## Arabidopsis thaliana At3g09925 (Pollen Ole e 1 allergen and extensin family protein)

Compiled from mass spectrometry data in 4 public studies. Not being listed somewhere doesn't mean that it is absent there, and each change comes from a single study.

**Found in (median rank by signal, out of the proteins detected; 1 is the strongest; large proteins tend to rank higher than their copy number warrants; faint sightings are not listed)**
* root: #4100 of 7100 (2 studies, 3600 to 4600)

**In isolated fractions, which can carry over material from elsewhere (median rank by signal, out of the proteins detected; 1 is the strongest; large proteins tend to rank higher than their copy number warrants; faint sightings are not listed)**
* root, plasma membrane: #1200 of 4800 (1 study)

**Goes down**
* nitrogen starvation vs control with nitrogen — Arabidopsis thaliana Col-0 plants — 5.6x (n=4)
* nitrogen starvation vs control with nitrogen, in atg8 nine-gene mutant — Arabidopsis thaliana plants — 3x (n=4)